Ubiquitin-activating enzyme E1 (UBA1) in Canis lupus [E2RGH5]

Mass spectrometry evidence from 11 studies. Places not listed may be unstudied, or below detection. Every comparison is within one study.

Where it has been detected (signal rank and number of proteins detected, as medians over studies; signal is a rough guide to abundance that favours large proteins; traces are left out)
  mammary tumor | no. 97 of 2000 (1 study)
  SI-6 cells (Canis lupus familiaris with Influenza A virus) | no. 79 of 1300 (1 study)
  MDCK cells (Canis lupus familiaris with Influenza A virus) | no. 79 of 1300 (1 study)
  endothelial colony-forming cells | no. 900 of 7200 (1 study)
  cerebrospinal fluid | no. 500 of 1000 (1 study)

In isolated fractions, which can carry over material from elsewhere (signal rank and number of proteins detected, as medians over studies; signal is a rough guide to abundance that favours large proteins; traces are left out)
  adipose-derived mesenchymal stem cells, culture medium | no. 110 of 580 (2 studies, 44 to 170)
  MDCK cells, extracellular vesicles | no. 140 of 680 (2 studies, 120 to 150)
  jejunum, mucus | no. 310 of 3500 (1 study)
  ileum, mucus | no. 320 of 3100 (1 study)
  distal colon, mucus | no. 340 of 3600 (1 study)
  duodenum, mucus | no. 340 of 3300 (1 study)
  proximal colon, mucus | no. 370 of 3200 (1 study)
  dog uterine stromal cells, extracellular vesicles | no. 310 of 2200 (1 study)
  cecum, mucus | no. 380 of 2700 (1 study)
  cerebrospinal fluid, extracellular vesicles | no. 340 of 1300 (1 study)

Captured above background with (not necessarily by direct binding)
  Pals1-APEX2-EGFP with H2O2 (0 min) vs no-peroxide control — streptavidin pull-downs of APEX2 proximity-labelled proteins from MDCK-II cells — 4.4-fold (n=3)

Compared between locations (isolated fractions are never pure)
  SEC fraction 3 vs SEC fraction 4 — pooled cerebrospinal fluid from dogs — 5.4-fold higher (n=3)
  SEC fraction 3 vs SEC fraction 5 — pooled cerebrospinal fluid from dogs — 20-fold higher (n=3)